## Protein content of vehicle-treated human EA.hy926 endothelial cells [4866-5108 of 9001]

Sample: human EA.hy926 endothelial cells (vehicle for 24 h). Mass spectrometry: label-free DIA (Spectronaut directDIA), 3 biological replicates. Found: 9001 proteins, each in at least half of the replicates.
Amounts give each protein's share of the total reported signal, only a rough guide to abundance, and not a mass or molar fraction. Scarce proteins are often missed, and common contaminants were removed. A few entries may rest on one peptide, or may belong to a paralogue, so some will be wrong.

Transcription initiation factor TFIID subunit 5 (TAF5) [Q15542]: 17 ppm; Metaxin 2 (MTX2) [C9JNK6]: 17 ppm; Ribosomal biogenesis factor (RBIS) [Q8N0T1]: 17 ppm; Peregrin (BRPF1) [P55201]: 17 ppm; MAP kinase-activated protein kinase 3 (MAPKAPK3) [Q16644]: 17 ppm; 2-aminoethanethiol dioxygenase (ADO) [Q96SZ5]: 17 ppm; Arylsulfatase A (ARSA) [P15289]: 17 ppm; RNA polymerase I-specific transcription initiation factor RRN3 (RRN3) [Q9NYV6]: 17 ppm; Uncharacterized protein DKFZp686K2366 (DKFZp686K2366) [Q7Z3T0]: 17 ppm; Sulfite oxidase, mitochondrial (SUOX) [P51687]: 17 ppm; Glucocorticoid modulatory element binding protein 1, isoform CRA_a (GMEB1) [B1AT47]: 17 ppm; Short coiled-coil protein (SCOC) [Q9UIL1]: 17 ppm.
RING finger protein unkempt homolog (UNK) [Q9C0B0]: 17 ppm; Coiled-coil domain-containing protein 43 (CCDC43) [Q96MW1]: 17 ppm; Ubiquitin-like modifier-activating enzyme 7 (UBA7) [P41226]: 17 ppm; Disks large homolog 5 (DLG5) [Q8TDM6]: 17 ppm; Centromere protein N (CENPN) [Q96H22]: 17 ppm; Telomerase protein component 1 (TEP1) [Q99973]: 17 ppm; Alpha-tocopherol transfer protein-like (TTPAL) [Q9BTX7]: 17 ppm; E3 ubiquitin-protein ligase RNF181 (RNF181) [Q9P0P0]: 17 ppm; Cysteine-rich hydrophobic domain-containing protein 2 (CHIC2) [Q9UKJ5]: 17 ppm; FAD synthase (FLAD1) [Q8NFF5]: 17 ppm; cGMP-dependent 3',5'-cyclic phosphodiesterase (PDE2A) [O00408]: 17 ppm; Transcription termination factor 1 (TTF1) [Q15361]: 17 ppm.
Thioredoxin-like protein 4A (TXNL4A) [P83876]: 17 ppm; Polyhomeotic-like protein 2 (PHC2) [Q8IXK0]: 17 ppm; Autophagy-related protein 2 homolog B (ATG2B) [Q96BY7]: 17 ppm; Centrosomal protein of 97 kDa (CEP97) [Q8IW35]: 17 ppm; Neurobeachin-like protein 2 (NBEAL2) [Q6ZNJ1]: 17 ppm; Branched-chain alpha-ketoacid dehydrogenase kinase (BCKDK) [O14874]: 17 ppm; CYFIP-related Rac1 interactor A (CYRIA) [Q9H0Q0]: 17 ppm; Tetratricopeptide repeat protein 13 (TTC13) [Q8NBP0]: 17 ppm; Phytanoyl-CoA hydroxylase-interacting protein (PHYHIP) [Q92561]: 17 ppm; GPI ethanolamine phosphate transferase 1 (PIGN) [O95427]: 17 ppm; Solute carrier family 25 member 10 (SLC25A10) [F6RGN5]: 17 ppm; Protein bicaudal D homolog 1 (BICD1) [Q96G01]: 17 ppm.
Eukaryotic translation initiation factor 2D (EIF2D) [P41214]: 17 ppm; Thymidine kinase, cytosolic (TK1) [P04183]: 17 ppm; Ras-related protein Rab-24 (RAB24) [Q969Q5]: 17 ppm; Tapasin (TAPBP) [O15533]: 17 ppm; Ras-related protein Rab-6B (RAB6B) [Q9NRW1]: 17 ppm; GRIP and coiled-coil domain-containing protein 1 (GCC1) [Q96CN9]: 17 ppm; Cilia- and flagella-associated protein 43 (CFAP43) [Q8NDM7]: 17 ppm; BPTI/Kunitz inhibitor domain-containing protein (K7EQZ3): 17 ppm; Solute carrier family 25 member 33 (SLC25A33) [Q9BSK2]: 17 ppm; Regulator of MON1-CCZ1 complex (RMC1) [Q96DM3]: 17 ppm; Rab-like protein 2A (RABL2A/RABL2B) [Q9UBK7]: 17 ppm; Dolichyl-diphosphooligosaccharide--protein glycosyltransferase subunit KCP2 (KRTCAP2) [Q8N6L1]: 17 ppm.
Long-chain-fatty-acid--CoA ligase 5 (ACSL5) [Q9ULC5]: 17 ppm; Wolframin (WFS1) [O76024]: 17 ppm; Small glutamine-rich tetratricopeptide repeat-containing protein beta (SGTB) [Q96EQ0]: 17 ppm; ATP synthase mitochondrial F1 complex assembly factor 2 (ATPAF2) [Q8N5M1]: 17 ppm; GTP-binding protein 1 (GTPBP1) [O00178]: 17 ppm; Fatty acyl-CoA reductase 2 (FAR2) [Q96K12]: 17 ppm; Lon protease homolog 2, peroxisomal (LONP2) [Q86WA8]: 17 ppm; HEAT repeat-containing protein 5A (HEATR5A) [Q86XA9]: 17 ppm; Glutamine-dependent NAD(+) synthetase (NADSYN1) [Q6IA69]: 17 ppm; Succinate dehydrogenase [ubiquinone] cytochrome b small subunit, mitochondrial (SDHD) [O14521]: 17 ppm; Cytohesin-3 (CYTH3) [O43739]: 17 ppm; Zinc finger TRAF-type-containing protein 1 (ZFTRAF1) [P0DTL6]: 17 ppm.
Beta-1,4-galactosyltransferase 1 (B4GALT1) [P15291]: 17 ppm; Broad substrate specificity ATP-binding cassette transporter ABCG2 (ABCG2) [Q9UNQ0]: 17 ppm; Pyrroline-5-carboxylate reductase 3 (PYCR3) [Q53H96]: 17 ppm; Ras-related protein Rab-4A (RAB4A) [P20338]: 17 ppm; Motile sperm domain-containing protein 2 (MOSPD2) [Q8NHP6]: 17 ppm; Ceramide glucosyltransferase (UGCG) [Q16739]: 17 ppm; FAST kinase domain-containing protein 2, mitochondrial (FASTKD2) [Q9NYY8]: 17 ppm; Zinc finger CCHC domain-containing protein 2 (ZCCHC2) [Q9C0B9]: 17 ppm; Protein S100-A3 (S100A3) [P33764]: 17 ppm; Uncharacterized protein DKFZp686D20222 (DKFZp686D20222) [Q6MZP1]: 17 ppm; ATP synthase subunit s, mitochondrial (DMAC2L) [Q99766]: 17 ppm; Cell division control protein 45 homolog (CDC45) [O75419]: 17 ppm.
Dual E2 ubiquitin-conjugating enzyme/E3 ubiquitin-protein ligase BIRC6 (BIRC6) [Q9NR09]: 17 ppm; Trans-Golgi network integral membrane protein 2 (TGOLN2) [O43493]: 17 ppm; Vacuolar protein-sorting-associated protein 36 (VPS36) [Q86VN1]: 17 ppm; NF-kappa-B inhibitor alpha (NFKBIA) [P25963]: 17 ppm; Anaphase-promoting complex subunit 4 (ANAPC4) [Q9UJX5]: 17 ppm; Sarcolemmal membrane-associated protein (SLMAP) [Q14BN4]: 17 ppm; Laminin subunit beta-3 (LAMB3) [Q13751]: 17 ppm; Zinc-regulated GTPase metalloprotein activator 1B (ZNG1B/ZNG1A) [Q8IUF1]: 17 ppm; Protein phosphatase PTC7 homolog (PPTC7) [Q8NI37]: 17 ppm; Rhomboid-related protein 4 (RHBDD1) [Q8TEB9]: 17 ppm; CDK5 and ABL1 enzyme substrate 1 (CABLES1) [Q8TDN4]: 17 ppm; Gamma-enolase (ENO2) [P09104]: 17 ppm.
ADP-ribosylation factor 1 (ARF1) [P84077]: 17 ppm; Protein mono-ADP-ribosyltransferase PARP9 (PARP9) [Q8IXQ6]: 17 ppm; Ethanolamine-phosphate cytidylyltransferase (PCYT2) [Q99447]: 17 ppm; Serine/threonine-protein kinase TAO2 (TAOK2) [Q9UL54]: 17 ppm; General transcription factor IIH subunit 1 (GTF2H1) [P32780]: 17 ppm; Caspase recruitment domain-containing protein 16 (CARD16) [Q5EG05]: 17 ppm; cDNA FLJ60262, weakly similar to Zinc finger protein 81 (B4DI43): 17 ppm; Fibrillin-1 (FBN1) [P35555]: 17 ppm; Ubiquilin-1 (UBQLN1) [Q9UMX0]: 17 ppm; Phosphatidylinositol 4-kinase type 2-beta (PI4K2B) [Q8TCG2]: 17 ppm; Peptidyl-prolyl cis-trans isomerase F, mitochondrial (PPIF) [P30405]: 17 ppm; Ectonucleotide pyrophosphatase/phosphodiesterase family member 1 (ENPP1) [P22413]: 17 ppm.
SEC14-like protein 2 (SEC14L2) [O76054]: 17 ppm; Putative peptidyl-tRNA hydrolase PTRHD1 (PTRHD1) [Q6GMV3]: 17 ppm; Transcription initiation factor TFIID subunit 4 (TAF4) [O00268]: 17 ppm; U4/U6.U5 small nuclear ribonucleoprotein 27 kDa protein (SNRNP27) [Q8WVK2]: 17 ppm; Sentrin-specific protease 5 (SENP5) [Q96HI0]: 17 ppm; E3 SUMO-protein ligase PIAS4 (PIAS4) [Q8N2W9]: 17 ppm; TAF6-like RNA polymerase II p300/CBP-associated factor-associated factor 65 kDa subunit 6L (TAF6L) [Q9Y6J9]: 17 ppm; Host cell factor 2 (HCFC2) [Q9Y5Z7]: 17 ppm; Calpain-7 (CAPN7) [Q9Y6W3]: 17 ppm; Guanidinoacetate N-methyltransferase (GAMT) [Q14353]: 17 ppm; Tyrosine-protein kinase Lyn (LYN) [P07948]: 17 ppm; NAD-dependent protein deacylase sirtuin-6 (SIRT6) [Q8N6T7]: 16 ppm.
Ergosterol biosynthetic protein 28 homolog (ERG28) [Q9UKR5]: 16 ppm; Inositol 1,4,5-trisphosphate receptor-interacting protein (ITPRIP) [Q8IWB1]: 16 ppm; Uncharacterized protein DKFZp686H16220 (DKFZp686H16220) [Q5HYL3]: 16 ppm; Glutamyl-tRNA(Gln) amidotransferase subunit B, mitochondrial (GATB) [O75879]: 16 ppm; Seizure related 6 homolog like 2 (SEZ6L2) [A0A087WYL5]: 16 ppm; NAD(P)H oxidoreductase RTN4IP1, mitochondrial (RTN4IP1) [Q8WWV3]: 16 ppm; Ubiquitin carboxyl-terminal hydrolase MINDY-3 (MINDY3) [Q9H8M7]: 16 ppm; DNA ligase 4 (LIG4) [P49917]: 16 ppm; Rho GTPase-activating protein 10 (ARHGAP10) [A1A4S6]: 16 ppm; Cyclin-Y-like protein 1 (CCNYL1) [Q8N7R7]: 16 ppm; Atypical kinase COQ8B, mitochondrial (COQ8B) [Q96D53]: 16 ppm; Arf-GAP with GTPase, ANK repeat and PH domain-containing protein 3 (AGAP3) [Q96P47]: 16 ppm.
NADH-ubiquinone oxidoreductase chain 5 (ND5) [A0A023I7N8]: 16 ppm; cDNA FLJ46841 fis, clone UTERU3000670, highly similar to Homo sapiens shroom (SHRM), mRNA (B3KY47): 16 ppm; Guanine nucleotide-binding protein G(I)/G(S)/G(O) subunit gamma-T2 (GNGT2) [O14610]: 16 ppm; Interferon regulatory factor 3 (IRF3) [Q14653]: 16 ppm; Neuronal growth regulator 1 (NEGR1) [Q7Z3B1]: 16 ppm; Mitogen-activated protein kinase kinase kinase 11 (MAP3K11) [Q16584]: 16 ppm; Methylmalonyl-CoA mutase, mitochondrial (MMUT) [P22033]: 16 ppm; RNA-binding motif, single-stranded-interacting protein 1 (RBMS1) [P29558]: 16 ppm; MIF4G domain-containing protein (MIF4GD) [A9UHW6]: 16 ppm; LisH domain-containing protein ARMC9 (ARMC9) [Q7Z3E5]: 16 ppm; FIGNL1-interacting regulator of recombination and mitosis (FIRRM) [Q9NSG2]: 16 ppm; Ubiquitin/ISG15-conjugating enzyme E2 L6 (UBE2L6) [O14933]: 16 ppm.
BLOC-1-related complex subunit 6 (BORCS6) [Q96GS4]: 16 ppm; Elongator complex protein 2 (ELP2) [Q6IA86]: 16 ppm; Tumor-associated calcium signal transducer 2 (TACSTD2) [P09758]: 16 ppm; Ran-binding protein 10 (RANBP10) [Q6VN20]: 16 ppm; COMM domain-containing protein 6 (COMMD6) [Q7Z4G1]: 16 ppm; Dehydrogenase/reductase SDR family member 6 (BDH2) [Q9BUT1]: 16 ppm; SNF-related serine/threonine-protein kinase (SNRK) [Q9NRH2]: 16 ppm; Ceramide transfer protein (CERT1) [Q9Y5P4]: 16 ppm; E3 ubiquitin-protein ligase XIAP (XIAP) [P98170]: 16 ppm; D-2-hydroxyglutarate dehydrogenase, mitochondrial (D2HGDH) [Q8N465]: 16 ppm; UDP-glucose:glycoprotein glucosyltransferase 2 (UGGT2) [Q9NYU1]: 16 ppm; Pseudouridylate synthase PUS7L (PUS7L) [Q9H0K6]: 16 ppm.
cDNA FLJ59884, highly similar to Secernin-1 (B4DH22): 16 ppm; Ras-related protein Ral-A (RALA) [P11233]: 16 ppm; P-selectin (SELP) [P16109]: 16 ppm; Transmembrane protein 18 (TMEM18) [Q96B42]: 16 ppm; Oxidoreductase NAD-binding domain-containing protein 1 (OXNAD1) [Q96HP4]: 16 ppm; Microprocessor complex subunit DGCR8 (DGCR8) [Q8WYQ5]: 16 ppm; Histone lysine demethylase PHF8 (PHF8) [Q9UPP1]: 16 ppm; Prolow-density lipoprotein receptor-related protein 1 (LRP1) [Q07954]: 16 ppm; Neuronal calcium sensor 1 (NCS1) [P62166]: 16 ppm; U3 small nucleolar RNA-associated protein NOL7 (NOL7) [Q9UMY1]: 16 ppm; Eukaryotic initiation factor 4A-I (B4DNH2): 16 ppm; Interferon regulatory factor 9 (IRF9) [Q00978]: 16 ppm.
MORC family CW-type zinc finger protein 3 (MORC3) [Q14149]: 16 ppm; UPF0606 protein KIAA1549L (KIAA1549L) [Q6ZVL6]: 16 ppm; Small ribosomal subunit protein uS12m (MRPS12) [O15235]: 16 ppm; Signal-induced proliferation-associated 1-like protein 3 (SIPA1L3) [O60292]: 16 ppm; Regulator of G-protein signaling 19 (RGS19) [P49795]: 16 ppm; Bone morphogenetic protein receptor type-2 (BMPR2) [Q13873]: 16 ppm; ATP-binding cassette sub-family C member 4 (ABCC4) [O15439]: 16 ppm; Intraflagellar transport protein 52 homolog (IFT52) [Q9Y366]: 16 ppm; COMM domain-containing protein 2 (COMMD2) [Q86X83]: 16 ppm; Tumor necrosis factor receptor superfamily member 10A (TNFRSF10A) [O00220]: 16 ppm; Cytokine receptor-like factor 3 (CRLF3) [Q8IUI8]: 16 ppm; Sharpin (SHARPIN) [Q9H0F6]: 16 ppm.
Calpain-5 (CAPN5) [O15484]: 16 ppm; Zinc finger protein 92 (ZNF92) [Q03936]: 16 ppm; Centrin-3 (CETN3) [O15182]: 16 ppm; BRD1 protein (BRD1) [Q86X06]: 16 ppm; Cyclic AMP-dependent transcription factor ATF-6 alpha (ATF6) [P18850]: 16 ppm; ADP-ribosylation factor GTPase-activating protein 3 (B7Z4Q0): 16 ppm; Mitotic checkpoint serine/threonine-protein kinase BUB1 beta (BUB1B) [O60566]: 16 ppm; Prostaglandin reductase 2 (PTGR2) [Q8N8N7]: 16 ppm; Protein BUD31 homolog (BUD31) [P41223]: 16 ppm; Outer kinetochore KNL1 complex subunit KNL1 (KNL1) [Q8NG31]: 16 ppm; Zinc finger and BTB domain-containing protein 11 (ZBTB11) [O95625]: 16 ppm; Guided entry of tail-anchored proteins factor CAMLG (CAMLG) [P49069]: 16 ppm.
SAC3 domain-containing protein 1 (SAC3D1) [A6NKF1]: 16 ppm; 18S rRNA (guanine-N(7))-methyltransferase (BUD23) [O43709]: 16 ppm; Activin receptor type-1B (ACVR1B) [P36896]: 16 ppm; Cell division cycle-associated 7-like protein (CDCA7L) [Q96GN5]: 16 ppm; Zinc finger HIT domain-containing protein 2 (ZNHIT2) [Q9UHR6]: 16 ppm; Tax1-binding protein 1 (TAX1BP1) [Q86VP1]: 16 ppm; Probable ATP-dependent RNA helicase DHX40 (DHX40) [Q8IX18]: 16 ppm; Histone-lysine N-methyltransferase 2B (KMT2B) [Q9UMN6]: 16 ppm; Intraflagellar transport protein 70A (IFT70A) [Q86WT1]: 16 ppm; Serine/threonine-protein kinase RIO2 (RIOK2) [Q9BVS4]: 16 ppm; Transmembrane protein 248 (TMEM248) [Q9NWD8]: 16 ppm; A-kinase anchor protein 17A (AKAP17A) [Q02040]: 16 ppm.
HEAT repeat-containing protein 6 (HEATR6) [Q6AI08]: 16 ppm; Cholinesterase (BCHE) [P06276]: 16 ppm; AT-rich interactive domain-containing protein 2 (ARID2) [Q68CP9]: 16 ppm; Probable N-acetyltransferase 14 (NAT14) [Q8WUY8]: 16 ppm; BMP-2-inducible protein kinase (BMP2K) [Q9NSY1]: 16 ppm; DNA-binding protein RFX5 (RFX5) [P48382]: 16 ppm; Caskin-2 (CASKIN2) [Q8WXE0]: 16 ppm; Merlin (NF2) [P35240]: 16 ppm; Folylpolyglutamate synthase, mitochondrial (FPGS) [Q05932]: 16 ppm; Kelch repeat and BTB domain-containing protein 4 (KBTBD4) [Q9NVX7]: 16 ppm; Acyltransferase PGAP2 (PGAP2) [Q9UHJ9]: 16 ppm; Alpha-1,6-mannosylglycoprotein 6-beta-N-acetylglucosaminyltransferase A (MGAT5) [Q09328]: 16 ppm.
Bis(5'-nucleosyl)-tetraphosphatase [asymmetrical] (NUDT2) [P50583]: 16 ppm; Calcineurin-binding protein cabin-1 (CABIN1) [Q9Y6J0]: 16 ppm; cDNA FLJ57480, moderately similar to Platelet endothelial cell adhesion molecule (B7Z8U8): 16 ppm; Transient receptor potential cation channel subfamily M member 4 (TRPM4) [Q8TD43]: 16 ppm; Leukocyte receptor cluster member 1 (LENG1) [Q96BZ8]: 16 ppm; Malonyl-CoA decarboxylase, mitochondrial (MLYCD) [O95822]: 16 ppm; Trafficking protein particle complex subunit 8 (TRAPPC8) [Q9Y2L5]: 16 ppm; Uncharacterized protein C1orf198 (C1orf198) [Q9H425]: 16 ppm; Vitamin K epoxide reductase complex subunit 1 (VKORC1) [Q9BQB6]: 16 ppm; Unconventional prefoldin RPB5 interactor 1 (URI1) [O94763]: 16 ppm; Separin (ESPL1) [Q14674]: 16 ppm; Migration and invasion enhancer 1 (MIEN1) [Q9BRT3]: 16 ppm.
F-box only protein 38 (FBXO38) [Q6PIJ6]: 16 ppm; Solute carrier family 35 member F2 (SLC35F2) [Q8IXU6]: 16 ppm; Polycomb group RING finger protein 3 (PCGF3) [Q3KNV8]: 16 ppm; Zinc finger protein 845 (ZNF845) [Q96IR2]: 16 ppm; Charged multivesicular body protein 5 (CHMP5) [Q9NZZ3]: 15 ppm; Zinc finger protein neuro-d4 (DPF1) [A0A804CCM0]: 15 ppm; Activating signal cointegrator 1 complex subunit 1 (ASCC1) [A0A5F9ZH79]: 15 ppm; Fidgetin-like protein 1 (FIGNL1) [Q6PIW4]: 15 ppm; Protein phosphatase 1 regulatory subunit 3D (PPP1R3D) [O95685]: 15 ppm; Phagosome assembly factor 1 (PHAF1) [Q9BSU1]: 15 ppm; TNFAIP3-interacting protein 1 (TNIP1) [Q15025]: 15 ppm; Ubiquitin carboxyl-terminal hydrolase BAP1 (BAP1) [Q92560]: 15 ppm.
Nuclear speckle splicing regulatory protein 1 (NSRP1) [Q9H0G5]: 15 ppm; Glutaminyl-peptide cyclotransferase-like protein (QPCTL) [Q9NXS2]: 15 ppm; COP9 signalosome complex subunit 5 (COPS5) [Q92905]: 15 ppm; cAMP-dependent protein kinase catalytic subunit alpha (PRKACA) [P17612]: 15 ppm; tRNA (32-2'-O)-methyltransferase regulator THADA (THADA) [Q6YHU6]: 15 ppm; Transmembrane protein 128 (TMEM128) [Q5BJH2]: 15 ppm; CDGSH iron-sulfur domain-containing protein 3, mitochondrial (CISD3) [P0C7P0]: 15 ppm; Transcription initiation factor TFIID subunit 10 (TAF10) [Q12962]: 15 ppm; PAX-interacting protein 1 (PAXIP1) [Q6ZW49]: 15 ppm; Myosin light chain kinase, smooth muscle (MYLK) [Q15746]: 15 ppm; Mucolipin-1 (MCOLN1) [Q9GZU1]: 15 ppm; Sex comb on midleg-like protein 2 (SCML2) [Q9UQR0]: 15 ppm.
Rap guanine nucleotide exchange factor 1 (RAPGEF1) [Q13905]: 15 ppm; Transmembrane protein 120B (TMEM120B) [A0PK00]: 15 ppm; Ubiquitin-associated domain-containing protein 2 (UBAC2) [Q8NBM4]: 15 ppm.